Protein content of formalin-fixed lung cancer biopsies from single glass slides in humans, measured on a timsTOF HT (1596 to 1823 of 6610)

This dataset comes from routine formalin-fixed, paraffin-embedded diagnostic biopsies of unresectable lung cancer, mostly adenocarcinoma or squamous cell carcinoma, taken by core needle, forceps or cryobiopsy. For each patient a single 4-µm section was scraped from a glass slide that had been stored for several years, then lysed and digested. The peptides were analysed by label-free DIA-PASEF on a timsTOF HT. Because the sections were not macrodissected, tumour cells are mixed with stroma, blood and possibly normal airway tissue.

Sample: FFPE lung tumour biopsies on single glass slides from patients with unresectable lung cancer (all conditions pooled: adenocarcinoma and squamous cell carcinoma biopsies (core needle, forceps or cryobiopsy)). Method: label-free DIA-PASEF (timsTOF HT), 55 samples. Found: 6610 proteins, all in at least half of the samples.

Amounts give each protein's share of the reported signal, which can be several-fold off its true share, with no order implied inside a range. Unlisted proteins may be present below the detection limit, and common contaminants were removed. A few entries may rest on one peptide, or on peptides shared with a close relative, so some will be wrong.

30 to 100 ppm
gene name	protein
ABCE1	ATP-binding cassette sub-family E member 1
ACAT2	Acetyl-CoA acetyltransferase, cytosolic
ACO1	Cytoplasmic aconitate hydratase
ACTA1	Actin, alpha skeletal muscle
ADK	Adenosine kinase
ADRM1	Proteasomal ubiquitin receptor ADRM1
AGPAT1	1-acyl-sn-glycerol-3-phosphate acyltransferase alpha
AKR1B10	Aldo-keto reductase family 1 member B10
ALDH16A1	Aldehyde dehydrogenase family 16 member A1
AP2A2	AP-2 complex subunit alpha-2
AP2S1	AP-2 complex subunit sigma
AP3D1	AP-3 complex subunit delta-1
ARHGAP26	Rho GTPase-activating protein 26
ARHGEF1	Rho guanine nucleotide exchange factor 1
ASPN	Asporin
ATP6V1E1	V-type proton ATPase subunit E 1
BAG3	BAG family molecular chaperone regulator 3
BCKDK	Branched-chain alpha-ketoacid dehydrogenase kinase
BPNT1	3'(2'),5'-bisphosphate nucleotidase 1
BRD4	Bromodomain-containing protein 4
BRK1	Protein BRICK1
C15orf48	chromosome 15 open reading frame 48
CAMK2D	Calcium/calmodulin-dependent protein kinase type II subunit delta
CAMP	Cathelicidin antimicrobial peptide
CARM1	Histone-arginine methyltransferase CARM1
CASP1	Caspase-1
CBFB	Core-binding factor subunit beta
CBX5	Chromobox protein homolog 5
CCDC134	Coiled-coil domain-containing protein 134
CCS	Copper chaperone for superoxide dismutase
CDC5L	Cell division cycle 5-like protein
CDV3	Protein CDV3 homolog
CEACAM5	Cell adhesion molecule CEACAM5
CHST14	Carbohydrate sulfotransferase 14
CISD2	CDGSH iron-sulfur domain-containing protein 2
COPS8	COP9 signalosome complex subunit 8
CPA3	Mast cell carboxypeptidase A
CPSF7	Cleavage and polyadenylation specificity factor subunit 7
CRABP2	Cellular retinoic acid-binding protein 2
CSDE1	Cold shock domain-containing protein E1
CTHRC1	Collagen triple helix repeat-containing protein 1
CYB5A	Cytochrome b5
DDRGK1	DDRGK domain-containing protein 1
DDX21	Nucleolar RNA helicase 2
DDX24	ATP-dependent RNA helicase DDX24
DERA	Deoxyribose-phosphate aldolase
DMTN	Dematin
EIF1AX	Eukaryotic translation initiation factor 1A, X-chromosomal
EIF3J	Eukaryotic translation initiation factor 3 subunit J
EIF6	Eukaryotic translation initiation factor 6
EMC1	ER membrane protein complex subunit 1
EMC2	ER membrane protein complex subunit 2
EMILIN2	EMILIN-2
EPB41L2	Band 4.1-like protein 2
EPX	Eosinophil peroxidase
ESRP1	Epithelial splicing regulatory protein 1
F5	Coagulation factor V
FAHD1	Oxaloacetate tautomerase FAHD1, mitochondrial
FBP1	Fructose-1,6-bisphosphatase 1
FCGRT	IgG receptor FcRn large subunit p51
FDXR	NADPH:adrenodoxin oxidoreductase, mitochondrial
FERMT2	Fermitin family homolog 2
FXR1	RNA-binding protein FXR1
GATD1	Glutamine amidotransferase-like class 1 domain-containing protein 1
GBA1	Lysosomal acid glucosylceramidase
GBP2	Guanylate-binding protein 2
GLB1	Beta-galactosidase
GLG1	Golgi apparatus protein 1
GLRX5	Glutaredoxin-related protein 5, mitochondrial
GLUL	Glutamine synthetase
GNPDA1	Glucosamine-6-phosphate deaminase 1
GOLIM4	Golgi integral membrane protein 4
GTPBP4	GTP-binding protein 4
GYS1	Glycogen [starch] synthase, muscle
HEXA	Beta-hexosaminidase subunit alpha
HGS	Hepatocyte growth factor-regulated tyrosine kinase substrate
HLA-A	HLA class I histocompatibility antigen, A alpha chain
HLA-DPB1	HLA class II histocompatibility antigen, DP beta 1 chain
HLA-DQA1	HLA class II histocompatibility antigen, DQ alpha 1 chain
HMGN4	High mobility group nucleosome-binding domain-containing protein 4
HNRNPH2	Heterogeneous nuclear ribonucleoprotein H2
IFITM3	Interferon-induced transmembrane protein 3
IGHD	Immunoglobulin heavy constant delta
IGHV5-51	Immunoglobulin heavy variable 5-51
IL12RB2	Interleukin-12 receptor subunit beta-2
IL16	Pro-interleukin-16
IQGAP2	Ras GTPase-activating-like protein IQGAP2
ITGA2B	Integrin alpha-IIb
KDSR	3-ketodihydrosphingosine reductase
KGD4	Alpha-ketoglutarate dehydrogenase component 4
LARP7	La-related protein 7
LNPEP	Leucyl-cystinyl aminopeptidase
LRG1	Leucine-rich alpha-2-glycoprotein
LUC7L2	Putative RNA-binding protein Luc7-like 2
MAP1S	Microtubule-associated protein 1S
MCCC1	Methylcrotonoyl-CoA carboxylase subunit alpha, mitochondrial
MCCC2	Methylcrotonoyl-CoA carboxylase beta chain, mitochondrial
MCM4	DNA replication licensing factor MCM4
MGAT1	Alpha-1,3-mannosyl-glycoprotein 2-beta-N-acetylglucosaminyltransferase
MIA3	Transport and Golgi organization protein 1 homolog
MICOS10	MICOS complex subunit MIC10
MMP28	Matrix metalloproteinase-28
MOB1B	MOB kinase activator 1B
MPST	3-mercaptopyruvate sulfurtransferase
MRC2	C-type mannose receptor 2
MRPL43	Large ribosomal subunit protein mL43
MRPS23	Small ribosomal subunit protein mS23
MRTO4	mRNA turnover protein 4 homolog
MSH2	DNA mismatch repair protein Msh2
MT-ND2	NADH-ubiquinone oxidoreductase chain 2
MTHFD1L	Monofunctional C1-tetrahydrofolate synthase, mitochondrial
MX2	Interferon-induced GTP-binding protein Mx2
MYG1	MYG1 exonuclease
NAPRT	Nicotinate phosphoribosyltransferase
NCLN	BOS complex subunit NCLN
NCSTN	Nicastrin
NDUFA12	NADH dehydrogenase [ubiquinone] 1 alpha subcomplex subunit 12
NDUFAF2	NADH dehydrogenase [ubiquinone] 1 alpha subcomplex assembly factor 2
NDUFS7	NADH dehydrogenase [ubiquinone] iron-sulfur protein 7, mitochondrial
NEK9	Serine/threonine-protein kinase Nek9
NENF	Neudesin
NFYB	Nuclear transcription factor Y subunit beta
NIBAN1	Protein Niban 1
NIT1	Deaminated glutathione amidase
NPC2	NPC intracellular cholesterol transporter 2
NRAS	GTPase NRas
NUCKS1	Nuclear ubiquitous casein and cyclin-dependent kinase substrate 1
NUP107	Nuclear pore complex protein Nup107
NUP153	Nuclear pore complex protein Nup153
ORM2	Alpha-1-acid glycoprotein 2
P4HA1	Prolyl 4-hydroxylase subunit alpha-1
PAFAH1B3	Platelet-activating factor acetylhydrolase IB subunit alpha1
PCCA	Propionyl-CoA carboxylase alpha chain, mitochondrial
PDCD10	Programmed cell death protein 10
PDLIM2	PDZ and LIM domain protein 2
PFDN2	Prefoldin subunit 2
PFKFB2	6-phosphofructo-2-kinase/fructose-2,6-bisphosphatase 2
PICALM	Phosphatidylinositol-binding clathrin assembly protein
PIN4	Peptidyl-prolyl cis-trans isomerase NIMA-interacting 4
PKP3	Plakophilin-3
PLAA	Phospholipase A-2-activating protein
PLCG2	1-phosphatidylinositol 4,5-bisphosphate phosphodiesterase gamma-2
PLGRKT	Plasminogen receptor (KT)
PLOD2	Procollagen-lysine,2-oxoglutarate 5-dioxygenase 2
PMPCA	Mitochondrial-processing peptidase subunit alpha
PNPT1	Polyribonucleotide nucleotidyltransferase 1, mitochondrial
POP7	Ribonuclease P protein subunit p20
PPCS	Phosphopantothenate--cysteine ligase
PPME1	Protein phosphatase methylesterase 1
PPP1R18	Phostensin
PPP2R2A	Serine/threonine-protein phosphatase 2A 55 kDa regulatory subunit B alpha isoform
PPP6R2	Serine/threonine-protein phosphatase 6 regulatory subunit 2
PREP	Prolyl endopeptidase
PRRC2C	Protein PRRC2C
PSAT1	Phosphoserine aminotransferase
PSMB10	Proteasome subunit beta type-10
PSMB9	Proteasome subunit beta type-9
PSMF1	Proteasome inhibitor PI31 subunit
PSMG1	Proteasome assembly chaperone 1
PTK2	Focal adhesion kinase 1
PTK7	Inactive tyrosine-protein kinase 7
PUF60	Poly(U)-binding-splicing factor PUF60
PYCR2	Pyrroline-5-carboxylate reductase 2
RAB22A	Ras-related protein Rab-22A
RAB23	Ras-related protein Rab-23
RAB27A	Ras-related protein Rab-27A
RAB3D	Ras-related protein Rab-3D
RAD23A	UV excision repair protein RAD23 homolog A
RBM12	RNA-binding protein 12
RBM17	Splicing factor 45
RHOT2	Mitochondrial Rho GTPase 2
RMDN1	Regulator of microtubule dynamics protein 1
RNASE2	Non-secretory ribonuclease
RNASEH2A	Ribonuclease H2 subunit A
RNF213	E3 ubiquitin-protein ligase RNF213
RP2	Protein XRP2
RPA2	Replication protein A 32 kDa subunit
RPL18A	Large ribosomal subunit protein eL20
RPL31	Large ribosomal subunit protein eL31
RPL37A	Large ribosomal subunit protein eL43
RPLP1	Large ribosomal subunit protein P1
S100A14	Protein S100-A14
SACM1L	Phosphatidylinositol-3-phosphatase SAC1
SCAF4	SR-related and CTD-associated factor 4
SEC24A	Protein transport protein Sec24A
SEPTIN6	Septin-6
SF3B4	Splicing factor 3B subunit 4
SH3PXD2B	SH3 and PX domain-containing protein 2B
SIPA1	Signal-induced proliferation-associated protein 1
SLC25A12	Electrogenic aspartate/glutamate antiporter SLC25A12, mitochondrial
SLPI	Antileukoproteinase
SMARCB1	SWI/SNF-related matrix-associated actin-dependent regulator of chromatin subfamily B member 1
SNRNP40	U5 small nuclear ribonucleoprotein 40 kDa protein
SNX17	Sorting nexin-17
SPTLC1	Serine palmitoyltransferase 1
SRC	Proto-oncogene tyrosine-protein kinase Src
SRGN	Serglycin
SRP54	Signal recognition particle subunit SRP54
SRP72	Signal recognition particle subunit SRP72
SRPRA	Signal recognition particle receptor subunit alpha
SRSF11	Serine/arginine-rich splicing factor 11
STAMBP	STAM-binding protein
STAU1	Double-stranded RNA-binding protein Staufen homolog 1
STX12	Syntaxin-12
TCERG1	Transcription elongation regulator 1
TCOF1	Treacle protein
TMEM179B	Transmembrane protein 179B
TMEM97	Sigma intracellular receptor 2
TMX4	Thioredoxin-related transmembrane protein 4
TOLLIP	Toll-interacting protein
TPP1	Tripeptidyl-peptidase 1
TRIM25	E3 ubiquitin/ISG15 ligase TRIM25
TRIP10	Cdc42-interacting protein 4
TSPO	translocator protein
UBA5	Ubiquitin-like modifier-activating enzyme 5
UBE3A	Ubiquitin-protein ligase E3A
UBQLN1	Ubiquilin-1
UBR4	E3 ubiquitin-protein ligase UBR4
UCHL5	Ubiquitin carboxyl-terminal hydrolase isozyme L5
UFL1	E3 UFM1-protein ligase 1
UMPS	Uridine 5'-monophosphate synthase
VPS29	Vacuolar protein sorting-associated protein 29
VPS4A	Vacuolar protein sorting-associated protein 4A
VSNL1	Visinin-like protein 1
VTA1	Vacuolar protein sorting-associated protein VTA1 homolog
WDR18	WD repeat-containing protein 18
XPOT	Exportin-T
ZC3H11A	Zinc finger CCCH domain-containing protein 11A